Protein content of uninduced human HEK-293 cells carrying an inducible wild-type GFP-TDP-43 transgene [1-225 of 5404]

Human embryonic kidney HEK-293 cells were engineered to carry a single copy of GFP-tagged wild-type TDP-43 under a doxycycline-inducible promoter. TDP-43 is a mainly nuclear RNA-binding protein whose aggregation marks ALS and frontotemporal lobar degeneration. These cells were grown without doxycycline, so the transgene was off, and whole cells were digested for label-free proteomics.

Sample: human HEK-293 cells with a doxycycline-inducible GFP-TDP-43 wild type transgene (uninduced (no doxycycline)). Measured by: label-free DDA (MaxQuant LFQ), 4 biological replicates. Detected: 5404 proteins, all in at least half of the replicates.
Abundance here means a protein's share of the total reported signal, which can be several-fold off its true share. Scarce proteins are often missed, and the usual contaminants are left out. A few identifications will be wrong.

| gene | amount (ppm) | seen in |
| --- | --- | --- |
| ACTG1 | 18000 | 4/4 |
| ENO1 | 15000 | 4/4 |
| HSPA1B/HSPA1A | 15000 | 4/4 |
| HSP90AB1 | 14000 | 4/4 |
| HSPA8 | 13000 | 4/4 |
| TUBA1B | 11000 | 4/4 |
| HSPD1 | 9900 | 4/4 |
| TUBB4B | 9400 | 4/4 |
| VIM | 8900 | 4/4 |
| GAPDH | 8400 | 4/4 |
| HSP90AA1 | 8200 | 4/4 |
| TPI1 | 8200 | 4/4 |
| NPM1 | 7600 | 4/4 |
| EEF1A1/EEF1A1P5 | 7300 | 4/4 |
| CKB | 7100 | 4/4 |
| H2BC9/H2BC18 | 6600 | 4/4 |
| NCL | 6400 | 4/4 |
| FASN | 6300 | 4/4 |
| PPIA | 6200 | 4/4 |
| PKM | 6000 | 4/4 |
| H2AC14/H2AC12/H2AJ/… | 5900 | 4/4 |
| EEF2 | 5800 | 4/4 |
| H4C1 | 5600 | 4/4 |
| HNRNPK | 5500 | 4/4 |
| YWHAE | 5500 | 4/4 |
| H1-4 | 5200 | 4/4 |
| PRDX1 | 4800 | 4/4 |
| HNRNPA2B1 | 4600 | 4/4 |
| HSP90B1 | 4600 | 4/4 |
| HSPA9 | 4500 | 4/4 |
| LDHB | 4300 | 4/4 |
| HNRNPU | 4200 | 4/4 |
| TUBB | 3900 | 4/4 |
| PARP1 | 3900 | 4/4 |
| H3C15/H3-3A/H3C1/… | 3900 | 4/4 |
| ATP5F1B | 3900 | 4/4 |
| NME2/NME2P1 | 3700 | 4/4 |
| ALDOA | 3600 | 4/4 |
| LDHA | 3500 | 4/4 |
| FLNA | 3400 | 4/4 |
| HNRNPA1 | 3400 | 4/4 |
| PGK1 | 3400 | 4/4 |
| GPI | 3400 | 4/4 |
| RPS27A/UBA52/UBB/… | 3300 | 4/4 |
| ACTN4 | 3200 | 4/4 |
| PDIA3 | 3100 | 4/4 |
| UBA1 | 3100 | 4/4 |
| CCT8 | 3100 | 4/4 |
| LMNB1 | 3000 | 4/4 |
| PFN1 | 3000 | 4/4 |
| P4HB | 2900 | 4/4 |
| MYH9 | 2800 | 4/4 |
| CCT2 | 2800 | 4/4 |
| ATP5F1A | 2700 | 4/4 |
| MDH2 | 2700 | 4/4 |
| CCT5 | 2600 | 4/4 |
| HNRNPM | 2600 | 4/4 |
| RPLP2 | 2500 | 4/4 |
| GLO1 | 2500 | 4/4 |
| HSPA5 | 2500 | 4/4 |
| PPA1 | 2500 | 4/4 |
| CSE1L | 2400 | 4/4 |
| TCP1 | 2400 | 4/4 |
| PRKDC | 2400 | 4/4 |
| CCT3 | 2400 | 4/4 |
| STIP1 | 2400 | 4/4 |
| PGAM1 | 2400 | 4/4 |
| PRDX6 | 2400 | 4/4 |
| HNRNPL | 2300 | 4/4 |
| HNRNPD | 2300 | 4/4 |
| EIF4A1 | 2300 | 4/4 |
| UCHL1 | 2300 | 4/4 |
| EIF5A/EIF5AL1/EIF5A2 | 2200 | 4/4 |
| HSPE1 | 2200 | 4/4 |
| CCT7 | 2200 | 4/4 |
| SYNCRIP | 2100 | 4/4 |
| RPL4 | 2100 | 4/4 |
| PEBP1 | 2100 | 4/4 |
| DHX9 | 2100 | 4/4 |
| HNRNPH1 | 2100 | 4/4 |
| PCBP1 | 2100 | 4/4 |
| RPS3A | 2100 | 4/4 |
| KPNB1 | 2100 | 4/4 |
| RPL6 | 2100 | 4/4 |
| CALR | 2100 | 4/4 |
| MATR3 | 2100 | 4/4 |
| PCNA | 2100 | 4/4 |
| DDX5 | 2000 | 4/4 |
| RPLP0/RPLP0P6 | 2000 | 4/4 |
| CLTC | 2000 | 4/4 |
| DDX21 | 2000 | 4/4 |
| CFL1 | 1900 | 4/4 |
| VCP | 1900 | 4/4 |
| LRRC59 | 1900 | 4/4 |
| MTHFD1 | 1900 | 4/4 |
| YWHAB | 1800 | 4/4 |
| RPS2 | 1800 | 4/4 |
| SOD1 | 1800 | 4/4 |
| PHB1 | 1800 | 4/4 |
| ADNP | 1800 | 4/4 |
| PA2G4 | 1700 | 4/4 |
| RPS12 | 1700 | 4/4 |
| PRDX3 | 1700 | 4/4 |
| RAN | 1700 | 4/4 |
| XRCC6 | 1700 | 4/4 |
| RBBP7 | 1700 | 4/4 |
| YWHAZ | 1700 | 4/4 |
| RPL7A | 1700 | 4/4 |
| RPSA | 1600 | 4/4 |
| SFPQ | 1600 | 4/4 |
| DYNC1H1 | 1600 | 4/4 |
| HSPA4 | 1600 | 4/4 |
| EEF1G | 1600 | 4/4 |
| RPL7 | 1600 | 4/4 |
| ATP1A1 | 1600 | 4/4 |
| CCT6A | 1600 | 4/4 |
| GDI2 | 1600 | 4/4 |
| SET/SETSIP | 1600 | 4/4 |
| SLC25A5 | 1500 | 4/4 |
| ACLY | 1500 | 4/4 |
| XRCC5 | 1500 | 4/4 |
| TRIM28 | 1500 | 4/4 |
| PTGES3 | 1500 | 4/4 |
| KRT8 | 1500 | 4/4 |
| CCT4 | 1500 | 4/4 |
| HNRNPC | 1500 | 4/4 |
| PLS3 | 1500 | 4/4 |
| DPYSL5 | 1500 | 4/4 |
| RPL10A | 1500 | 4/4 |
| RANBP1 | 1500 | 4/4 |
| CANX | 1500 | 4/4 |
| MKI67 | 1500 | 4/4 |
| RPL5 | 1500 | 4/4 |
| RPL31 | 1500 | 4/4 |
| EEF1B2 | 1500 | 4/4 |
| RPL12 | 1500 | 4/4 |
| NONO | 1400 | 4/4 |
| NASP | 1400 | 4/4 |
| ILF3 | 1400 | 4/4 |
| C1QBP | 1400 | 4/4 |
| SPTAN1 | 1400 | 4/4 |
| TKT | 1400 | 4/4 |
| RPL3 | 1400 | 4/4 |
| PHGDH | 1400 | 4/4 |
| AHCY | 1400 | 4/4 |
| SSBP1 | 1400 | 4/4 |
| DDX17 | 1400 | 4/4 |
| PDIA4 | 1300 | 4/4 |
| SSB | 1300 | 4/4 |
| PPP2R1A | 1300 | 4/4 |
| ANP32A | 1300 | 4/4 |
| HNRNPF | 1300 | 4/4 |
| NME1 | 1300 | 4/4 |
| LRPPRC | 1300 | 4/4 |
| MYH10 | 1200 | 4/4 |
| IGF2BP1 | 1200 | 4/4 |
| RPS8 | 1200 | 4/4 |
| KHSRP | 1200 | 4/4 |
| ATIC | 1200 | 4/4 |
| TUFM | 1200 | 4/4 |
| RPS4X/RPS4Y2 | 1200 | 4/4 |
| FKBP4 | 1200 | 4/4 |
| CAND1 | 1200 | 4/4 |
| RPS25 | 1200 | 4/4 |
| RPL17 | 1200 | 4/4 |
| TMPO | 1200 | 4/4 |
| RPS19 | 1200 | 4/4 |
| SHMT2 | 1100 | 4/4 |
| EPRS1 | 1100 | 4/4 |
| YWHAQ | 1100 | 4/4 |
| EIF4G1 | 1100 | 4/4 |
| SPTBN1 | 1100 | 4/4 |
| MACROH2A1 | 1100 | 4/4 |
| FLNB | 1100 | 4/4 |
| PRPF8 | 1100 | 4/4 |
| DDX39B | 1100 | 4/4 |
| PARK7 | 1100 | 4/4 |
| PDIA6 | 1100 | 4/4 |
| CS | 1100 | 4/4 |
| PCBP2 | 1100 | 4/4 |
| CALM3/CALM2/CALM1 | 1100 | 4/4 |
| PGD | 1100 | 4/4 |
| RPS3 | 1100 | 4/4 |
| TARS1 | 1100 | 4/4 |
| RPL23 | 1000 | 4/4 |
| NAP1L1 | 1000 | 4/4 |
| RPL23A | 1000 | 4/4 |
| YBX1 | 1000 | 4/4 |
| MCM4 | 1000 | 4/4 |
| KPNA2 | 1000 | 4/4 |
| PABPC1 | 1000 | 4/4 |
| G3BP1 | 1000 | 4/4 |
| HNRNPR | 1000 | 4/4 |
| RPS9 | 1000 | 4/4 |
| RACK1 | 990 | 4/4 |
| TXN | 990 | 4/4 |
| SNRNP200 | 980 | 4/4 |
| HPRT1 | 980 | 4/4 |
| IPO5 | 970 | 4/4 |
| TLN1 | 960 | 4/4 |
| GART | 950 | 4/4 |
| RPL27A | 950 | 4/4 |
| EFTUD2 | 940 | 4/4 |
| HNRNPDL | 940 | 4/4 |
| VCL | 940 | 4/4 |
| SND1 | 930 | 4/4 |
| TOP2A | 920 | 4/4 |
| H2BC17 | 910 | 4/4 |
| RPS17 | 900 | 4/4 |
| PRDX4 | 900 | 4/4 |
| HNRNPA3 | 900 | 4/4 |
| ST13/ST13P4/ST13P5 | 900 | 4/4 |
| SUMO2 | 900 | 4/4 |
| EIF3A | 890 | 4/4 |
| LMNA | 890 | 4/4 |
| PHB2 | 880 | 4/4 |
| RPS11 | 880 | 4/4 |
| ALYREF | 870 | 4/4 |
| MIF | 870 | 4/4 |
| LARS1 | 870 | 4/4 |
| PRDX2 | 860 | 4/4 |
| GANAB | 860 | 4/4 |
| HSPA6/HSPA7 | 850 | 3/4 |
| TAGLN2 | 850 | 4/4 |
| EEF1D | 850 | 4/4 |

Cytoskeletal proteins, glycolytic enzymes, chaperones of the HSP70 and HSP90 families, histones and nucleolar proteins such as nucleophosmin and nucleolin lead the list, as expected for a fast-growing cultured line. Brain-type creatine kinase ranks high, which is typical of HEK-293 cells.